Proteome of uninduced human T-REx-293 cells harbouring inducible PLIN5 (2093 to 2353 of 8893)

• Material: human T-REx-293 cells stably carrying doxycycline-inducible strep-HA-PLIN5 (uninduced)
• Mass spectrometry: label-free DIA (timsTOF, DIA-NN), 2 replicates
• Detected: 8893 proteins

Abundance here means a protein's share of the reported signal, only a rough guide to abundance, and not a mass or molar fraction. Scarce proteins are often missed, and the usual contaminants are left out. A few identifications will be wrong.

2093. SLTM, SAFB-like transcription modulator [94 ppm]
2094. GAPVD1, GTPase-activating protein and VPS9 domain-containing protein 1 [94 ppm]
2095. KDM4D, Lysine-specific demethylase 4D [94 ppm]
2096. RHOT2, Mitochondrial Rho GTPase 2 [94 ppm]
2097. DNAJC21, DnaJ homolog subfamily C member 21 [94 ppm]
2098. NOL10, Nucleolar protein 10 [94 ppm]
2099. MPHOSPH10, U3 small nucleolar ribonucleoprotein protein MPP10 [94 ppm]
2100. SPRYD4, SPRY domain-containing protein 4 [94 ppm]
2101. GTF2E1, General transcription factor IIE subunit 1 [94 ppm]
2102. CAPN2, Calpain-2 catalytic subunit [94 ppm]
2103. KYAT3, Kynurenine--oxoglutarate transaminase 3 [94 ppm]
2104. KANK2, KN motif and ankyrin repeat domain-containing protein 2 [94 ppm]
2105. MRM2, rRNA methyltransferase 2, mitochondrial [93 ppm]
2106. IRF2BP1, Interferon regulatory factor 2-binding protein 1 [93 ppm]
2107. GADD45GIP1, Large ribosomal subunit protein mL64 [93 ppm]
2108. KPNA4, Importin subunit alpha-3 [93 ppm]
2109. UTP6, U3 small nucleolar RNA-associated protein 6 homolog [93 ppm]
2110. PFDN5, Prefoldin subunit 5 [93 ppm]
2111. TENT4B, Terminal nucleotidyltransferase 4B [93 ppm]
2112. NUP88, Nuclear pore complex protein Nup88 [93 ppm]
2113. LEMD2, LEM domain-containing protein 2 [93 ppm]
2114. ZNF267, Zinc finger protein 267 [93 ppm]
2115. MRPL55, Large ribosomal subunit protein mL55 [93 ppm]
2116. NOL6, Nucleolar protein 6 [93 ppm]
2117. GTF2F2, General transcription factor IIF subunit 2 [93 ppm]
2118. USP9Y/USP9X, Ubiquitin carboxyl-terminal hydrolase 9Y [93 ppm]
2119. EIF2B5, Translation initiation factor eIF2B subunit epsilon [93 ppm]
2120. PDCD2L, Programmed cell death protein 2-like [93 ppm]
2121. ATP6AP1, V-type proton ATPase subunit S1 [92 ppm]
2122. GYS1, Glycogen [starch] synthase, muscle [92 ppm]
2123. ATPAF1, ATP synthase mitochondrial F1 complex assembly factor 1 [92 ppm]
2124. NCAPH, Condensin complex subunit 2 [92 ppm]
2125. CAB39, Calcium-binding protein 39 [92 ppm]
2126. XPO7, Exportin-7 [92 ppm]
2127. ZC3H14, Zinc finger CCCH domain-containing protein 14 [92 ppm]
2128. DERA, Deoxyribose-phosphate aldolase [92 ppm]
2129. SHTN1, Shootin-1 [92 ppm]
2130. PQBP1, Polyglutamine-binding protein 1 [92 ppm]
2131. LACTB2, Endoribonuclease LACTB2 [92 ppm]
2132. AKAP17A, A-kinase anchor protein 17A [92 ppm]
2133. TMEM65, Transmembrane protein 65 [92 ppm]
2134. MRPS30, Large ribosomal subunit protein mL65 [92 ppm]
2135. RTCA, RNA 3'-terminal phosphate cyclase [92 ppm]
2136. TTN, Titin [92 ppm]
2137. DHX36, ATP-dependent DNA/RNA helicase DHX36 [92 ppm]
2138. CD151, CD151 antigen [92 ppm]
2139. RPP25L, Ribonuclease P protein subunit p25-like protein [92 ppm]
2140. NXF1, Nuclear RNA export factor 1 [91 ppm]
2141. ZC3H18, Zinc finger CCCH domain-containing protein 18 [91 ppm]
2142. UTP14A, U3 small nucleolar RNA-associated protein 14 homolog A [91 ppm]
2143. STXBP3, Syntaxin-binding protein 3 [91 ppm]
2144. CBS, Cystathionine beta-synthase [91 ppm]
2145. ARHGAP17, Rho GTPase-activating protein 17 [91 ppm]
2146. ARL6IP4, ADP-ribosylation factor-like protein 6-interacting protein 4 [91 ppm]
2147. BCAT2, Branched-chain-amino-acid aminotransferase, mitochondrial [91 ppm]
2148. NUP153, Nuclear pore complex protein Nup153 [91 ppm]
2149. ARL2, ADP-ribosylation factor-like protein 2 [91 ppm]
2150. AK1, Adenylate kinase isoenzyme 1 [91 ppm]
2151. BCAT1, Branched-chain-amino-acid aminotransferase, cytosolic [91 ppm]
2152. UGGT1, UDP-glucose:glycoprotein glucosyltransferase 1 [91 ppm]
2153. APOO, MICOS complex subunit MIC26 [91 ppm]
2154. RBBP5, Retinoblastoma-binding protein 5 [91 ppm]
2155. AGPAT1, 1-acyl-sn-glycerol-3-phosphate acyltransferase alpha [91 ppm]
2156. PREB, Guanine nucleotide-exchange factor SEC12 [91 ppm]
2157. AFDN, Afadin [91 ppm]
2158. CEP85, Centrosomal protein of 85 kDa [91 ppm]
2159. CDK9, Cyclin-dependent kinase 9 [91 ppm]
2160. DHX16, Pre-mRNA-splicing factor ATP-dependent RNA helicase DHX16 [91 ppm]
2161. GPATCH4, G patch domain-containing protein 4 [91 ppm]
2162. CUL1, Cullin-1 [91 ppm]
2163. CEBPZ, CCAAT/enhancer-binding protein zeta [90 ppm]
2164. SLK, STE20-like serine/threonine-protein kinase [90 ppm]
2165. CRNKL1, Crooked neck-like protein 1 [90 ppm]
2166. DFFA, DNA fragmentation factor subunit alpha [90 ppm]
2167. ARHGAP1, Rho GTPase-activating protein 1 [90 ppm]
2168. FNTA, Protein farnesyltransferase/geranylgeranyltransferase type-1 subunit alpha [90 ppm]
2169. EEA1, Early endosome antigen 1 [90 ppm]
2170. GLA, Alpha-galactosidase A [90 ppm]
2171. OSBPL8, Oxysterol-binding protein-related protein 8 [90 ppm]
2172. DHRS7B, Dehydrogenase/reductase SDR family member 7B [90 ppm]
2173. TRMT61A, tRNA (adenine(58)-N(1))-methyltransferase catalytic subunit TRMT61A [90 ppm]
2174. MSMO1, Methylsterol monooxygenase 1 [90 ppm]
2175. KIF2C, Kinesin-like protein KIF2C [90 ppm]
2176. GAK, Cyclin-G-associated kinase [90 ppm]
2177. ILKAP, Integrin-linked kinase-associated serine/threonine phosphatase 2C [90 ppm]
2178. MBD3, Methyl-CpG-binding domain protein 3 [90 ppm]
2179. MAK16, Protein MAK16 homolog [90 ppm]
2180. LAMC1, Laminin subunit gamma-1 [90 ppm]
2181. MRPS21, Small ribosomal subunit protein bS21m [90 ppm]
2182. PICALM, Phosphatidylinositol-binding clathrin assembly protein [90 ppm]
2183. AKAP12, A-kinase anchor protein 12 [90 ppm]
2184. LGALS3, Galectin-3 [89 ppm]
2185. PCLAF, PCNA-associated factor [89 ppm]
2186. CHMP1B, Charged multivesicular body protein 1b [89 ppm]
2187. PDS5B, Sister chromatid cohesion protein PDS5 homolog B [89 ppm]
2188. TBC1D1, TBC1 domain family member 1 [89 ppm]
2189. EXOC1, Exocyst complex component 1 [89 ppm]
2190. PRPF31, U4/U6 small nuclear ribonucleoprotein Prp31 [89 ppm]
2191. PRKAB1, 5'-AMP-activated protein kinase subunit beta-1 [89 ppm]
2192. ATOX1, Copper transport protein ATOX1 [89 ppm]
2193. USP11, Ubiquitin carboxyl-terminal hydrolase 11 [89 ppm]
2194. PCYOX1, Prenylcysteine oxidase 1 [89 ppm]
2195. AK3, GTP:AMP phosphotransferase AK3, mitochondrial [89 ppm]
2196. TIGAR, Fructose-2,6-bisphosphatase TIGAR [89 ppm]
2197. PPP1R8, Nuclear inhibitor of protein phosphatase 1 [89 ppm]
2198. BRD3, Bromodomain-containing protein 3 [89 ppm]
2199. MORF4L1, Mortality factor 4-like protein 1 [89 ppm]
2200. MRRF, Ribosome-recycling factor, mitochondrial [89 ppm]
2201. SUPV3L1, ATP-dependent RNA helicase SUPV3L1, mitochondrial [89 ppm]
2202. RAB4A, Ras-related protein Rab-4A [89 ppm]
2203. IGSF3, Immunoglobulin superfamily member 3 [89 ppm]
2204. MRPS14, Small ribosomal subunit protein uS14m [89 ppm]
2205. RACGAP1, Rac GTPase-activating protein 1 [89 ppm]
2206. ARPC5, Actin-related protein 2/3 complex subunit 5 [88 ppm]
2207. NEMP1, Nuclear envelope integral membrane protein 1 [88 ppm]
2208. ADNP, Activity-dependent neuroprotector homeobox protein [88 ppm]
2209. RAB13, Ras-related protein Rab-13 [88 ppm]
2210. RSU1, Ras suppressor protein 1 [88 ppm]
2211. DPYSL5, Dihydropyrimidinase-related protein 5 [88 ppm]
2212. SEC23IP, SEC23-interacting protein [88 ppm]
2213. PCYOX1L, Prenylcysteine oxidase 1-like [88 ppm]
2214. GMFB, Glia maturation factor beta [88 ppm]
2215. MRPL27, Large ribosomal subunit protein bL27m [88 ppm]
2216. TSC1, Hamartin [88 ppm]
2217. ZBTB11, Zinc finger and BTB domain-containing protein 11 [88 ppm]
2218. NKAPL/NKAP, NKAP-like protein [88 ppm]
2219. ACACA, Acetyl-CoA carboxylase 1 [88 ppm]
2220. PPP1R12A, Protein phosphatase 1 regulatory subunit 12A [88 ppm]
2221. ELP1, Elongator complex protein 1 [88 ppm]
2222. PACSIN2, Protein kinase C and casein kinase substrate in neurons protein 2 [88 ppm]
2223. RRP9, U3 small nucleolar RNA-interacting protein 2 [88 ppm]
2224. COX7B, Cytochrome c oxidase subunit 7B, mitochondrial [88 ppm]
2225. DNPH1, 5-hydroxymethyl-dUMP N-hydrolase [88 ppm]
2226. SYMPK, Symplekin [88 ppm]
2227. MRPL34, Large ribosomal subunit protein bL34m [88 ppm]
2228. GIPC1, PDZ domain-containing protein GIPC1 [88 ppm]
2229. PI4K2A, Phosphatidylinositol 4-kinase type 2-alpha [88 ppm]
2230. TFCP2, Alpha-globin transcription factor CP2 [87 ppm]
2231. PAF1, RNA polymerase II-associated factor 1 homolog [87 ppm]
2232. YTHDF3, YTH domain-containing family protein 3 [87 ppm]
2233. AP2M1, AP-2 complex subunit mu [87 ppm]
2234. MT-ND5, NADH-ubiquinone oxidoreductase chain 5 [87 ppm]
2235. RFT1, Man(5)GlcNAc(2)-PP-dolichol translocation protein RFT1 [87 ppm]
2236. PCM1, Pericentriolar material 1 protein [87 ppm]
2237. POLE3, DNA polymerase epsilon subunit 3 [87 ppm]
2238. GORASP2, Golgi reassembly-stacking protein 2 [87 ppm]
2239. DHCR24, Delta(24)-sterol reductase [87 ppm]
2240. NELFB, Negative elongation factor B [87 ppm]
2241. BACC1, BPTF-associated chromatin complex component 1 [87 ppm]
2242. RRP7A, Ribosomal RNA-processing protein 7 homolog A [87 ppm]
2243. MRM3, rRNA methyltransferase 3, mitochondrial [87 ppm]
2244. FXR1, RNA-binding protein FXR1 [87 ppm]
2245. CADM1, Cell adhesion molecule 1 [87 ppm]
2246. RBM6, RNA-binding protein 6 [87 ppm]
2247. SCIN, Scinderin [87 ppm]
2248. CD9, CD9 antigen [87 ppm]
2249. CD81, CD81 antigen [87 ppm]
2250. IDH3G, Isocitrate dehydrogenase [NAD] subunit gamma, mitochondrial [87 ppm]
2251. ARPC1B, Actin-related protein 2/3 complex subunit 1B [87 ppm]
2252. ATP6V0D1, V-type proton ATPase subunit d 1 [86 ppm]
2253. TMEM165, Putative divalent cation/proton antiporter TMEM165 [86 ppm]
2254. VPS45, Vacuolar protein sorting-associated protein 45 [86 ppm]
2255. OSBP, Oxysterol-binding protein 1 [86 ppm]
2256. DNAJC5, DnaJ homolog subfamily C member 5 [86 ppm]
2257. SEC24B, Protein transport protein Sec24B [86 ppm]
2258. QRSL1, Glutamyl-tRNA(Gln) amidotransferase subunit A, mitochondrial [86 ppm]
2259. MIX23, Protein MIX23 [86 ppm]
2260. TFIP11, Tuftelin-interacting protein 11 [86 ppm]
2261. ASPH, Aspartyl/asparaginyl beta-hydroxylase [86 ppm]
2262. SCD, Stearoyl-CoA desaturase [86 ppm]
2263. FANCD2, Fanconi anemia group D2 protein [86 ppm]
2264. CDK5RAP3, CDK5 regulatory subunit-associated protein 3 [86 ppm]
2265. PRP4K, Serine/threonine-protein kinase PRP4 homolog [86 ppm]
2266. CARS2, Probable cysteine--tRNA ligase, mitochondrial [86 ppm]
2267. IVD, Isovaleryl-CoA dehydrogenase, mitochondrial [86 ppm]
2268. HMGN3, High mobility group nucleosome-binding domain-containing protein 3 [86 ppm]
2269. MPST, 3-mercaptopyruvate sulfurtransferase [86 ppm]
2270. NUP214, Nuclear pore complex protein Nup214 [86 ppm]
2271. TK1, Thymidine kinase, cytosolic [86 ppm]
2272. RP2, Protein XRP2 [86 ppm]
2273. NT5DC2, 5'-nucleotidase domain-containing protein 2 [86 ppm]
2274. MRPL43, Large ribosomal subunit protein mL43 [86 ppm]
2275. TRMT6, tRNA (adenine(58)-N(1))-methyltransferase non-catalytic subunit TRM6 [85 ppm]
2276. ZFYVE27, Protrudin [85 ppm]
2277. CLASP1, CLIP-associating protein 1 [85 ppm]
2278. ERLIN1, Erlin-1 [85 ppm]
2279. SMARCD2, SWI/SNF-related matrix-associated actin-dependent regulator of chromatin subfamily D member 2 [85 ppm]
2280. AQR, RNA helicase aquarius [85 ppm]
2281. ATP6V1E1, V-type proton ATPase subunit E 1 [85 ppm]
2282. PSEN1, Presenilin-1 [85 ppm]
2283. MAIP1, m-AAA protease-interacting protein 1, mitochondrial [85 ppm]
2284. JUP, Junction plakoglobin [85 ppm]
2285. PPP3CA, Protein phosphatase 3 catalytic subunit alpha [85 ppm]
2286. TFDP1, Transcription factor Dp-1 [85 ppm]
2287. MRGBP, MRG/MORF4L-binding protein [85 ppm]
2288. DAD1, Dolichyl-diphosphooligosaccharide--protein glycosyltransferase subunit DAD1 [85 ppm]
2289. SLFN11, Schlafen family member 11 [85 ppm]
2290. NIPBL, Nipped-B-like protein [85 ppm]
2291. POLA1, DNA polymerase alpha catalytic subunit [85 ppm]
2292. CCDC8, Coiled-coil domain-containing protein 8 [85 ppm]
2293. AFF1, AF4/FMR2 family member 1 [85 ppm]
2294. PRKAR2A, cAMP-dependent protein kinase type II-alpha regulatory subunit [85 ppm]
2295. SNAP29, Synaptosomal-associated protein 29 [85 ppm]
2296. MOB4, MOB-like protein phocein [84 ppm]
2297. GALM, Galactose mutarotase [84 ppm]
2298. QPCTL, Glutaminyl-peptide cyclotransferase-like protein [84 ppm]
2299. TMEM205, Transmembrane protein 205 [84 ppm]
2300. KHDC4, KH homology domain-containing protein 4 [84 ppm]
2301. NAPG, Gamma-soluble NSF attachment protein [84 ppm]
2302. EXOSC3, Exosome complex component RRP40 [84 ppm]
2303. SLFN13/SLFN11, Schlafen family member 13 [84 ppm]
2304. MRPL57, Large ribosomal subunit protein mL63 [84 ppm]
2305. PON2, Serum paraoxonase/arylesterase 2 [84 ppm]
2306. SMG1, Serine/threonine-protein kinase SMG1 [84 ppm]
2307. MLF2, Myeloid leukemia factor 2 [84 ppm]
2308. COX5A, Cytochrome c oxidase subunit 5A, mitochondrial [84 ppm]
2309. RAB5B, Ras-related protein Rab-5B [84 ppm]
2310. SLC4A1AP, Kanadaptin [84 ppm]
2311. TXLNG, Gamma-taxilin [84 ppm]
2312. TBL1XR1, F-box-like/WD repeat-containing protein TBL1XR1 [84 ppm]
2313. KIN, DNA/RNA-binding protein KIN17 [84 ppm]
2314. MYADM, Myeloid-associated differentiation marker [83 ppm]
2315. HARS2, Histidine--tRNA ligase, mitochondrial [83 ppm]
2316. SSU72, RNA polymerase II subunit A C-terminal domain phosphatase SSU72 [83 ppm]
2317. LGMN, Legumain [83 ppm]
2318. CCDC43, Coiled-coil domain-containing protein 43 [83 ppm]
2319. NUP37, Nucleoporin Nup37 [83 ppm]
2320. MRPL1, Large ribosomal subunit protein uL1m [83 ppm]
2321. MRPL21, Large ribosomal subunit protein bL21m [83 ppm]
2322. XRCC1, DNA repair protein XRCC1 [83 ppm]
2323. COPS6, COP9 signalosome complex subunit 6 [83 ppm]
2324. UBXN4, UBX domain-containing protein 4 [83 ppm]
2325. RBM12B, RNA-binding protein 12B [83 ppm]
2326. MRPS15, Small ribosomal subunit protein uS15m [83 ppm]
2327. RGP1, RAB6A-GEF complex partner protein 2 [83 ppm]
2328. SAMD4B, Protein Smaug homolog 2 [83 ppm]
2329. MRPS6, Small ribosomal subunit protein bS6m [83 ppm]
2330. UEVLD, Ubiquitin-conjugating enzyme E2 variant 3 [83 ppm]
2331. SREK1, Splicing regulatory glutamine/lysine-rich protein 1 [83 ppm]
2332. TM9SF2, Transmembrane 9 superfamily member 2 [83 ppm]
2333. ALG5, Dolichyl-phosphate beta-glucosyltransferase [83 ppm]
2334. MED23, Mediator of RNA polymerase II transcription subunit 23 [83 ppm]
2335. RAD21, Double-strand-break repair protein rad21 homolog [83 ppm]
2336. PRCP, Lysosomal Pro-X carboxypeptidase [83 ppm]
2337. SCML2, Sex comb on midleg-like protein 2 [83 ppm]
2338. PRKRA, Interferon-inducible double-stranded RNA-dependent protein kinase activator A [82 ppm]
2339. LARS2, Leucine--tRNA ligase, mitochondrial [82 ppm]
2340. ALDH4A1, Delta-1-pyrroline-5-carboxylate dehydrogenase, mitochondrial [82 ppm]
2341. MRPL30, Large ribosomal subunit protein uL30m [82 ppm]
2342. NME4, Nucleoside diphosphate kinase, mitochondrial [82 ppm]
2343. LARP4, La-related protein 4 [82 ppm]
2344. INTS7, Integrator complex subunit 7 [82 ppm]
2345. UCHL3, Ubiquitin carboxyl-terminal hydrolase isozyme L3 [82 ppm]
2346. TRNT1, CCA tRNA nucleotidyltransferase 1, mitochondrial [82 ppm]
2347. MYH14, Myosin-14 [82 ppm]
2348. CHMP4A, Charged multivesicular body protein 4a [82 ppm]
2349. ARIH1, E3 ubiquitin-protein ligase ARIH1 [82 ppm]
2350. TCAF1, TRPM8 channel-associated factor 1 [82 ppm]
2351. DNAJC2, DnaJ homolog subfamily C member 2 [82 ppm]
2352. LCLAT1, Lysocardiolipin acyltransferase 1 [82 ppm]
2353. CIR1, Corepressor interacting with RBPJ 1 [82 ppm]